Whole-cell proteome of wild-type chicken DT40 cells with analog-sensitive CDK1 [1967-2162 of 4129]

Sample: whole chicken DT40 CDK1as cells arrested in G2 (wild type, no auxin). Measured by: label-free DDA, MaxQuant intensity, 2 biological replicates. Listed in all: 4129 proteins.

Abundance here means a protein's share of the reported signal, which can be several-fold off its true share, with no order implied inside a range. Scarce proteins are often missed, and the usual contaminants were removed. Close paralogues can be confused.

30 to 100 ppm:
A0A8V0WZD0, GDP-D-glucose phosphorylase 1
A0A8V0XW03, t-SNARE coiled-coil homology domain-containing protein
ABCB7, Iron-sulfur clusters transporter ABCB7, mitochondrial
AGO3, Protein argonaute-3
ALDH3A2, Aldehyde dehydrogenase
ANKRD28, Ankyrin repeat domain 28
ARFGAP3, ADP-ribosylation factor GTPase-activating protein 3
ARID1A, AT-rich interaction domain 1A
ARL8A, ADP-ribosylation factor-like protein 8A
ASMTL, Acetylserotonin O-methyltransferase like
ATP2B4, Calcium-transporting ATPase
CCDC58, Protein MIX23
CDK5RAP3, CDK5 regulatory subunit associated protein 3
CNOT2, CCR4-NOT transcription complex subunit 2
CYLD, Ubiquitin carboxyl-terminal hydrolase CYLD
DEF6, DEF6 guanine nucleotide exchange factor
DHRS11, Dehydrogenase/reductase SDR family member 11
DYNLT1, Dynein light chain Tctex-type 1
ECI2, Enoyl-CoA delta isomerase 2
EIF2B5, eIF-2B GDP-GTP exchange factor subunit epsilon
EXOSC3, Ribosomal RNA-processing protein 40
FNTA, Protein farnesyltransferase/geranylgeranyltransferase type-1 subunit alpha
GEMIN4, Gem nuclear organelle associated protein 4
GIGYF2, GRB10 interacting GYF protein 2
GLYR1, Cytokine-like nuclear factor N-PAC
HIBCH, 3-hydroxyisobutyryl-CoA hydrolase, mitochondrial
IFI30, IFI30 lysosomal thiol reductase
ISY1, ISY1 splicing factor homolog
KYAT3, Kynurenine--oxoglutarate transaminase 3
LOC101749352, Maestro heat like repeat family member 1
LOC107057310, Protein NDRG3
LSM14B, LSM family member 14B
MIOS, Meiosis regulator for oocyte development
MRM1, rRNA methyltransferase 1, mitochondrial
MRPL49, Large ribosomal subunit protein mL49
MRPL58, Large ribosomal subunit protein mL62
MRPS26, Small ribosomal subunit protein mS26
NADK2, NAD kinase 2, mitochondrial
NOM1, Nucleolar protein with MIF4G domain 1
NUCB2, Nucleobindin 2
ORC5, Origin recognition complex subunit 5
OXSR1, Serine/threonine-protein kinase OSR1
PCCB, Propionyl-CoA carboxylase beta chain, mitochondrial
PDCD5, Programmed cell death 5
PDXK, Pyridoxal kinase
PHPT1, 14 kDa phosphohistidine phosphatase
PLEKHA2, Pleckstrin homology domain containing A2
PLP2, Proteolipid protein 2
POFUT1, GDP-fucose protein O-fucosyltransferase 1
PPP1R21, Protein phosphatase 1 regulatory subunit 21
PRMT3, Protein arginine methyltransferase 3
QKI, KH domain-containing RNA-binding protein QKI
RDH11, NADP-retinol dehydrogenase
REXO4, RNA exonuclease 4
RIOK3, Serine/threonine-protein kinase RIO3
RNF213, Ring finger protein 213
RPF1, Ribosome production factor 1
RRP15, RRP15-like protein
SBNO1, Strawberry notch homolog 1
SLC29A1, Solute carrier family 29 member 1 (Augustine blood group)
SLC2A3, Solute carrier family 2, facilitated glucose transporter member 3
SNX2, Sorting nexin-2
SREK1, Splicing regulatory glutamic acid and lysine rich protein 1
SSU72, RNA polymerase II subunit A C-terminal domain phosphatase SSU72
STXBP1, Syntaxin-binding protein 1
TEX30, Testis expressed 30
TGFB1, Transforming growth factor beta-1 proprotein
TM9SF3, Transmembrane 9 superfamily member
TMEM209, Transmembrane protein 209
TRMT10C, tRNA methyltransferase 10 homolog C
TTI1, TELO2 interacting protein 1
UBE2G1, E2 ubiquitin-conjugating enzyme
VPS33A, Vacuolar protein sorting-associated protein 33A
VPS50, Syndetin
ZC3H15, Zinc finger CCCH domain-containing protein 15
ZYX, Zyxin

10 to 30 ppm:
A0A8V1A8K7, PH domain-containing protein
ACOT9, Acyl-CoA thioesterase 9
AGFG1, ArfGAP with FG repeats 1
AGK, Acylglycerol kinase, mitochondrial
AGO2, Protein argonaute-2
AKAP8L, A-kinase anchoring protein 8 like
ALDH7A1, aldehyde dehydrogenase (NAD(+))
ARID3A, AT-rich interactive domain-containing protein 3
ASF1, Histone chaperone ASF1
BAZ1A, Bromodomain adjacent to zinc finger domain 1A
BIN2, Bridging integrator 2
BRAT1, BRCA1 associated ATM activator 1
CARD11, Caspase recruitment domain family member 11
CASP6, Caspase-6
CBR4, 3-ketoacyl-[acyl-carrier-protein] reductase beta subunit
CD44, CD44 antigen
COX7C, Cytochrome c oxidase subunit 7C
CTDP1, RNA polymerase II subunit A C-terminal domain phosphatase
DNAJC3, DnaJ homolog subfamily C member 3
EDC3, Enhancer of mRNA-decapping protein 3
EFHD1, EF-hand domain family member D1
EHMT1, Euchromatic histone lysine methyltransferase 1
EIF2D, Eukaryotic translation initiation factor 2D
EMC8, ER membrane protein complex subunit 8
ERAL1, GTPase Era, mitochondrial
ERI3, ERI1 exoribonuclease family member 3
ESF1, ESF1 nucleolar pre-rRNA processing protein homolog
EXOC2, Exocyst complex component 2
EXOSC1, Exosome component 1
EXOSC5, Exosome component 5
FAHD1, Acylpyruvase FAHD1, mitochondrial
FKBP5, peptidylprolyl isomerase
FLI1, Fli-1 proto-onco, ETS transcription factor
FLII, FLII, actin remodeling protein
GAPVD1, GTPase activating protein and VPS9 domains 1
GMDS, GDP-mannose 4,6-dehydratase
GMNN, Geminin DNA replication inhibitor
GOLPH3, Uncharacterized protein
HBAA, Hemoglobin subunit alpha-A
HMGN1, High mobility group nucleosome binding domain 1
IVNS1ABP, Influenza virus NS1A binding protein
KNL1, kinetochore scaffold 1 isoform X1
LOC100859645, Glutathione S-transferase
LOC107049501, Astrocytic phosphoprotein PEA-15
LOC107050992, Ribonucleoprotein, PTB binding 1
LOC107051391, Fission, mitochondrial 1
LOC107055388, Mitogen-activated protein kinase kinase kinase kinase 1
LOC422308, Exocyst complex component Sec3 PIP2-binding N-terminal domain-containing protein
LOC772071, ENTH domain-containing protein
MARCKS, Myristoylated alanine-rich C-kinase substrate
MBD3, Methyl-CpG binding domain protein 3
MED1, Mediator of RNA polymerase II transcription subunit 1
METTL13, Methyltransferase 13, eEF1A lysine and N-terminal methyltransferase
MINA, Bifunctional lysine-specific demethylase and histidyl-hydroxylase
MMAB, Metabolism of cobalamin associated B
MRM3, RNA 2-O ribose methyltransferase substrate binding domain-containing protein
MRPL14, Large ribosomal subunit protein uL14m
MRPL24, Large ribosomal subunit protein uL24m
MRPL46, Large ribosomal subunit protein mL46
MRPS17, Mitochondrial ribosomal protein S17
MRPS7, Small ribosomal subunit protein uS7m
MSI2, Musashi RNA binding protein 2
NCDN, Neurochondrin
NOL7, Nucleolar protein 7
NRF1, Nuclear respiratory factor 1
NUP35, Nucleoporin NUP53
NUP58, Nucleoporin 58
PAAF1, Proteasomal ATPase-associated factor 1
PBDC1, Polysaccharide biosynthesis domain-containing protein
PCCA, Propionyl-CoA carboxylase alpha chain, mitochondrial
PECR, Peroxisomal trans-2-enoyl-CoA reductase
PGM2L1, Phosphoglucomutase 2 like 1
PIK3R4, non-specific serine/threonine protein kinase
POLE3, DNA polymerase epsilon subunit 3
PPM1B, protein-serine/threonine phosphatase
PPP4R3B, Serine/threonine-protein phosphatase 4 regulatory subunit 3-like central domain-containing protein
PRKD3, Serine/threonine-protein kinase
PTMA, Uncharacterized protein
PTMS, Uncharacterized protein
PTPN2, Tyrosine-protein phosphatase non-receptor type
PYCRL, Pyrroline-5-carboxylate reductase
RAD23B, UV excision repair protein RAD23
RBM10, RNA binding motif protein 10
REL, Proto-oncogene c-Rel
SERPINB14, Ovalbumin
SF3B4, Splicing factor 3b subunit 4
SGO1, Shugoshin 1
SH3KBP1, SH3 domain containing kinase binding protein 1
SLC25A1, Citrate transport protein
SLC25A32, Solute carrier family 25 member 32
SNRPC, U1 small nuclear ribonucleoprotein C
SNX20, Sorting nexin 20
SPATS2, Spermatogenesis associated serine rich 2
SPR, Sepiapterin reductase
SRSF11, Serine and arginine rich splicing factor 11
STMN2, Stathmin-2
STX16, Syntaxin 16
SUV39H2, Histone-lysine N-methyltransferase SUV39H2
TAF15, TATA-box binding protein associated factor 15
TAF5, TATA-box binding protein associated factor 5
TIMM17B, Translocase of inner mitochondrial membrane 17 homolog B (yeast)
TMOD3, Tropomodulin 3
TMX4, Thioredoxin related transmembrane protein 4
TNFAIP8L1, Tumor necrosis factor alpha-induced protein 8-like protein 1
TOMM5, Translocase of outer mitochondrial membrane 5
TP73, Tumor protein p73
TRAM, Translocating chain-associated membrane protein
TRAPPC5, Trafficking protein particle complex subunit 5
TXNDC9, Thioredoxin domain-containing protein 9
TXNRD1, thioredoxin-disulfide reductase
UBE2M, Ubiquitin conjugating enzyme E2 M
UBE2V2, Ubiquitin-conjugating enzyme E2 variant 2
UBXN4, UBX domain-containing protein 4
UQCRHL, Ubiquinol-cytochrome c reductase hinge protein like
USP16, Ubiquitin carboxyl-terminal hydrolase 16
USP19, ubiquitinyl hydrolase 1
UTP11, U3 small nucleolar RNA-associated protein 11
VPS4A, vesicle-fusing ATPase
YRDC, Threonylcarbamoyl-AMP synthase
YY2, YY2 transcription factor